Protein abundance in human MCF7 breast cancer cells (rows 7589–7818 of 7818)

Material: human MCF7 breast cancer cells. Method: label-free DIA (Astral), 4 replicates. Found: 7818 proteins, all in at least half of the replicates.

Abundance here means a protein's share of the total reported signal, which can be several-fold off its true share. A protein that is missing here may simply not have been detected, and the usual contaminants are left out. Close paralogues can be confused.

symbol	protein_name	amount (ppm)	detected_in
JADE1	Protein Jade-1	0.55	4/4
KLHL26	Kelch-like protein 26	0.55	2/4
AP5B1	AP-5 complex subunit beta-1	0.55	4/4
PRKD1	Serine/threonine-protein kinase D1	0.55	2/4
SPIN2A/SPIN2B	Spindlin-2A	0.55	2/4
UQCC3	Ubiquinol-cytochrome-c reductase complex assembly factor 3	0.55	2/4
GCH1	GTP cyclohydrolase 1	0.54	2/4
ABHD6	Monoacylglycerol lipase ABHD6	0.54	2/4
NACC2	Nucleus accumbens-associated protein 2	0.54	3/4
TECPR1	Tectonin beta-propeller repeat-containing protein 1	0.54	2/4
ATXN7L3	Ataxin-7-like protein 3	0.53	2/4
FLRT3	Leucine-rich repeat transmembrane protein FLRT3	0.53	2/4
TNKS	Poly [ADP-ribose] polymerase tankyrase-1	0.53	2/4
SENP5	Sentrin-specific protease 5	0.53	2/4
SLC49A4	Solute carrier family 49 member 4	0.53	4/4
BICDL2	BICD family-like cargo adapter 2	0.53	2/4
MIER3	Mesoderm induction early response protein 3	0.53	2/4
HEXD	Hexosaminidase D	0.52	2/4
UBXN2A	UBX domain-containing protein 2A	0.52	4/4
MKS1	Tectonic-like complex member MKS1	0.52	2/4
GON4L	GON-4-like protein	0.51	2/4
GSTO2	Glutathione S-transferase omega-2	0.51	3/4
PRR14	Proline-rich protein 14	0.51	4/4
MARVELD3	MARVEL domain-containing protein 3	0.51	4/4
SLC35E2B	Solute carrier family 35 member E2B	0.5	2/4
VGLL4	Transcription cofactor vestigial-like protein 4	0.5	4/4
GMCL1	Germ cell-less protein-like 1	0.5	4/4
ZDHHC12	Palmitoyltransferase ZDHHC12	0.5	4/4
WNK2	Serine/threonine-protein kinase WNK2	0.5	3/4
TBKBP1	TANK-binding kinase 1-binding protein 1	0.49	3/4
TTC31	Tetratricopeptide repeat protein 31	0.49	3/4
MOSPD3	Motile sperm domain-containing protein 3	0.49	3/4
RASA3	Ras GTPase-activating protein 3	0.49	2/4
ZFYVE9	Zinc finger FYVE domain-containing protein 9	0.48	2/4
PCGF3	Polycomb group RING finger protein 3	0.48	4/4
USP46	Ubiquitin carboxyl-terminal hydrolase 46	0.47	4/4
ESCO1	N-acetyltransferase ESCO1	0.47	2/4
E2F6	Transcription factor E2F6	0.47	2/4
PRR3	Proline-rich protein 3	0.46	2/4
JMJD4	2-oxoglutarate and iron-dependent oxygenase JMJD4	0.46	2/4
TENT4A	Terminal nucleotidyltransferase 4A	0.46	4/4
ZNF646	Zinc finger protein 646	0.46	2/4
TMEM208	Transmembrane protein 208	0.45	2/4
OGG1	N-glycosylase/DNA lyase	0.45	2/4
KAT2B	Histone acetyltransferase KAT2B	0.45	3/4
NAIF1	Nuclear apoptosis-inducing factor 1	0.45	4/4
C2CD4C	C2 calcium-dependent domain-containing protein 4C	0.44	2/4
HDAC8	Histone deacetylase 8	0.44	2/4
ZNF174	Zinc finger protein 174	0.44	4/4
MEF2A	Myocyte-specific enhancer factor 2A	0.44	4/4
TMEM94	Transmembrane protein 94	0.43	2/4
FAM193B	Protein FAM193B	0.43	4/4
CEP89	Centrosomal protein of 89 kDa	0.43	2/4
ABCC10	ATP-binding cassette sub-family C member 10	0.43	2/4
SLC25A38	Mitochondrial glycine transporter	0.43	4/4
TMEM231	Transmembrane protein 231	0.43	4/4
ICOSLG	ICOS ligand	0.42	3/4
MLH3	DNA mismatch repair protein Mlh3	0.42	2/4
SREBF2	Sterol regulatory element-binding protein 2	0.41	2/4
S100PBP	S100P-binding protein	0.41	4/4
KALRN	Kalirin	0.41	3/4
PHF20L1	PHD finger protein 20-like protein 1	0.41	4/4
TMEM260	Protein O-mannosyl-transferase TMEM260	0.41	3/4
AMIGO3	Amphoterin-induced protein 3	0.41	2/4
SHARPIN	Sharpin	0.4	3/4
BRF2	Transcription factor IIIB 50 kDa subunit	0.4	2/4
PCGF5	Polycomb group RING finger protein 5	0.4	2/4
SLC9A8	Sodium/hydrogen exchanger 8	0.4	2/4
PEX7	Peroxisomal targeting signal 2 receptor	0.39	2/4
DOK1	Docking protein 1	0.39	2/4
NFKBIL1	NF-kappa-B inhibitor-like protein 1	0.39	4/4
AMACR	Alpha-methylacyl-CoA racemase	0.38	2/4
PCBP4	Poly(rC)-binding protein 4	0.38	2/4
TUG1	Taurine up-regulated 1 protein	0.38	2/4
PTCD2	Pentatricopeptide repeat-containing protein 2, mitochondrial	0.38	2/4
AMOT	Angiomotin	0.38	2/4
MAF1	Repressor of RNA polymerase III transcription MAF1 homolog	0.38	4/4
KLF4	Krueppel-like factor 4	0.38	4/4
SETD5	Histone-lysine N-methyltransferase SETD5	0.38	4/4
ATG14	Beclin 1-associated autophagy-related key regulator	0.38	4/4
ODAD1	Outer dynein arm-docking complex subunit 1	0.37	2/4
FBXO38	F-box only protein 38	0.37	4/4
RFXANK	DNA-binding protein RFXANK	0.36	2/4
PER1	Period circadian protein homolog 1	0.36	2/4
ADAMTS19	A disintegrin and metalloproteinase with thrombospondin motifs 19	0.36	2/4
LCORL	Ligand-dependent nuclear receptor corepressor-like protein	0.36	2/4
GALNT16	Polypeptide N-acetylgalactosaminyltransferase 16	0.36	4/4
ADCK2	Uncharacterized aarF domain-containing protein kinase 2	0.35	2/4
PSEN2	Presenilin-2	0.35	2/4
TTLL5	Tubulin polyglutamylase TTLL5	0.35	3/4
KLF3/KLF12	Krueppel-like factor 3	0.34	2/4
RESF1	Retroelement silencing factor 1	0.34	2/4
PHLPP1	PH domain leucine-rich repeat-containing protein phosphatase 1	0.34	2/4
SETD9	SET domain-containing protein 9	0.34	2/4
SLC2A13	Proton myo-inositol cotransporter	0.34	2/4
RGPD5	RANBP2-like and GRIP domain-containing protein 5/6	0.33	3/4
CLCN2	Chloride channel protein 2	0.33	3/4
DLC1	Rho GTPase-activating protein 7	0.32	2/4
KLHL25	Kelch-like protein 25	0.32	2/4
MEX3A	RNA-binding protein MEX3A	0.32	4/4
ARNT2	Aryl hydrocarbon receptor nuclear translocator 2	0.32	2/4
HOXA5	Homeobox protein Hox-A5	0.32	2/4
MPHOSPH9	M-phase phosphoprotein 9	0.31	2/4
AEN	Apoptosis-enhancing nuclease	0.31	2/4
TBC1D12	TBC1 domain family member 12	0.31	3/4
TRIM62	E3 ubiquitin-protein ligase TRIM62	0.3	3/4
AKIRIN2	Akirin-2	0.29	3/4
GBA2	Non-lysosomal glucosylceramidase	0.29	4/4
COP1	E3 ubiquitin-protein ligase COP1	0.28	3/4
ATP23	Mitochondrial inner membrane protease ATP23 homolog	0.28	2/4
IFT52	Intraflagellar transport protein 52 homolog	0.28	2/4
CDYL2	Chromodomain Y-like protein 2	0.27	3/4
RNF26	E3 ubiquitin-protein ligase RNF26	0.26	2/4
STOML1	Stomatin-like protein 1	0.26	2/4
MTBP	Mdm2-binding protein	0.26	3/4
B4GALT5	Beta-1,4-galactosyltransferase 5	0.26	2/4
TOPORS	E3 ubiquitin-protein ligase Topors	0.26	2/4
TTC3	E3 ubiquitin-protein ligase TTC3	0.26	3/4
PBX3	Pre-B-cell leukemia transcription factor 3	0.26	2/4
ERCC8	DNA excision repair protein ERCC-8	0.26	2/4
SNX19	Sorting nexin-19	0.26	2/4
SEMA3B	Semaphorin-3B	0.25	3/4
CHST7	Carbohydrate sulfotransferase 7	0.25	3/4
INO80D	INO80 complex subunit D	0.25	2/4
CBARP	Voltage-dependent calcium channel beta subunit-associated regulatory protein	0.25	2/4
TM2D1	TM2 domain-containing protein 1	0.25	2/4
CCNQ	Cyclin-Q	0.25	4/4
NFIX	Nuclear factor 1 X-type	0.25	2/4
FOLR1	Folate receptor alpha	0.24	2/4
FEM1A	Protein fem-1 homolog A	0.24	2/4
ACVR2A	Activin receptor type-2A	0.24	2/4
TMEM256	Transmembrane protein 256	0.24	2/4
CHSY1	Chondroitin sulfate synthase 1	0.24	2/4
SNRNP35	U11/U12 small nuclear ribonucleoprotein 35 kDa protein	0.24	2/4
MARVELD2	MARVEL domain-containing protein 2	0.23	4/4
INAVA	Innate immunity activator protein	0.23	2/4
CNTROB	Centrobin	0.23	2/4
KPNA5	Importin subunit alpha-6	0.22	2/4
PIP5K1C	Phosphatidylinositol 4-phosphate 5-kinase type-1 gamma	0.22	2/4
CLCN6	H(+)/Cl(-) exchange transporter 6	0.22	2/4
IFNGR1	Interferon gamma receptor 1	0.22	3/4
TXNDC16	Thioredoxin domain-containing protein 16	0.22	2/4
FOXM1	Forkhead box protein M1	0.22	2/4
DMWD	Dystrophia myotonica WD repeat-containing protein	0.22	2/4
SMAD1	Mothers against decapentaplegic homolog 1	0.21	2/4
SAMD11	Sterile alpha motif domain-containing protein 11	0.21	2/4
ZNF16	Zinc finger protein 16	0.21	4/4
MAML1	Mastermind-like protein 1	0.21	4/4
BLOC1S1	Biogenesis of lysosome-related organelles complex 1 subunit 1	0.2	2/4
SP6	Transcription factor Sp6	0.2	2/4
C16orf87	UPF0547 protein C16orf87	0.2	4/4
ZNF688	Zinc finger protein 688	0.19	2/4
HES1	Transcription factor HES-1	0.19	4/4
USP43	Ubiquitin carboxyl-terminal hydrolase 43	0.19	4/4
UBE2Q2	Ubiquitin-conjugating enzyme E2 Q2	0.18	2/4
MIB2	E3 ubiquitin-protein ligase MIB2	0.18	2/4
RAB1C	Putative Ras-related protein Rab-1C	0.18	2/4
AGO3	Protein argonaute-3	0.18	2/4
AKAP5	A-kinase anchor protein 5	0.18	4/4
UVSSA	UV-stimulated scaffold protein A	0.18	4/4
PODN	Podocan	0.17	2/4
RXYLT1	Ribitol-5-phosphate xylosyltransferase 1	0.17	2/4
SUCO	SUN domain-containing ossification factor	0.17	2/4
FERRY3	Ferry endosomal RAB5 effector complex subunit 3	0.16	2/4
SGSM2	Small G protein signaling modulator 2	0.16	4/4
SYNGR1	Synaptogyrin-1	0.15	2/4
ATPSCKMT	ATP synthase subunit C lysine N-methyltransferase	0.15	2/4
EEPD1	Endonuclease/exonuclease/phosphatase family domain-containing protein 1	0.15	2/4
ZNF692	Zinc finger protein 692	0.15	2/4
VPS9D1	VPS9 domain-containing protein 1	0.15	4/4
ZMAT5	Zinc finger matrin-type protein 5	0.15	3/4
FHIT	Bis(5'-adenosyl)-triphosphatase	0.15	2/4
PLEKHA8/PLEKHA8P1	Pleckstrin homology domain-containing family A member 8	0.14	2/4
POTEI	POTE ankyrin domain family member I	0.14	2/4
GPR68	G-protein coupled receptor 68	0.14	4/4
ZC3H10	Zinc finger CCCH domain-containing protein 10	0.14	2/4
ADIPOR1	Adiponectin receptor protein 1	0.13	4/4
PABIR1	PPP2R1A-PPP2R2A-interacting phosphatase regulator 1	0.13	2/4
SSH1	Protein phosphatase Slingshot homolog 1	0.12	3/4
ARHGAP44	Rho GTPase-activating protein 44	0.12	4/4
ZNF414	Zinc finger protein 414	0.12	2/4
LNX2	Ligand of Numb protein X 2	0.12	3/4
SKIL	Ski-like protein	0.12	2/4
TMEM183A/TMEM183BP	Transmembrane protein 183A	0.12	2/4
ZNF496	Zinc finger protein 496	0.11	3/4
RNF130	E3 ubiquitin-protein ligase RNF130	0.11	2/4
MRNIP	MRN complex-interacting protein	0.11	3/4
KCTD2	BTB/POZ domain-containing protein KCTD2	0.11	3/4
DBF4	Protein DBF4 homolog A	0.11	2/4
POM121C	Nuclear envelope pore membrane protein POM 121C	0.1	2/4
MAP3K5	Mitogen-activated protein kinase kinase kinase 5	0.1	2/4
FANCM	Fanconi anemia group M protein	0.099	2/4
ENOX2	Ecto-NOX disulfide-thiol exchanger 2	0.099	3/4
FANCE	Fanconi anemia group E protein	0.096	2/4
PGM5	Phosphoglucomutase-like protein 5	0.091	3/4
ZBTB24	Zinc finger and BTB domain-containing protein 24	0.091	2/4
C22orf39	Synaptic plasticity regulator PANTS	0.09	2/4
RAB11FIP4	Rab11 family-interacting protein 4	0.09	2/4
CDKN2B	Cyclin-dependent kinase 4 inhibitor B	0.089	2/4
XBP1	X-box-binding protein 1	0.082	3/4
SUCNR1	Succinate receptor 1	0.082	2/4
CGREF1	Cell growth regulator with EF hand domain protein 1	0.079	3/4
RASEF	Ras and EF-hand domain-containing protein	0.078	4/4
LYPD6	Ly6/PLAUR domain-containing protein 6	0.077	2/4
PALB2	Partner and localizer of BRCA2	0.074	3/4
SLCO3A1	Solute carrier organic anion transporter family member 3A1	0.073	3/4
MDM4	Protein Mdm4	0.071	3/4
MEGF9	Multiple epidermal growth factor-like domains protein 9	0.06	4/4
FBXO46	F-box only protein 46	0.059	2/4
FZD1	Frizzled-1	0.057	4/4
FBXO34	F-box only protein 34	0.057	4/4
ZNF12	Zinc finger protein 12	0.053	2/4
TPP1	Tripeptidyl-peptidase 1	0.052	2/4
PRDM4	PR domain zinc finger protein 4	0.05	2/4
CLN3	Battenin	0.047	3/4
ZNF239	Zinc finger protein 239	0.044	2/4
ZSWIM3	Zinc finger SWIM domain-containing protein 3	0.044	2/4
ZNF624	Zinc finger protein 624	0.042	2/4
P2RY2	P2Y purinoceptor 2	0.035	2/4
DCLRE1A	DNA cross-link repair 1A protein	0.035	2/4
TMC2	Transmembrane channel-like protein 2	0.033	2/4
PWWP3A	PWWP domain-containing DNA repair factor 3A	0.03	2/4
KIAA0232	Uncharacterized protein KIAA0232	0.027	2/4
ALDH3A1	Aldehyde dehydrogenase, dimeric NADP-preferring	0.027	2/4
SERPINA5	Plasma serine protease inhibitor	0.025	2/4
RNF6	E3 ubiquitin-protein ligase RNF6	0.023	2/4
MED31	Mediator of RNA polymerase II transcription subunit 31	0.023	3/4
HERC3	Probable E3 ubiquitin-protein ligase HERC3	0.02	2/4
PPP1R3E	Protein phosphatase 1 regulatory subunit 3E	0.017	2/4
CLPTM1	Putative lipid scramblase CLPTM1	0.0054	2/4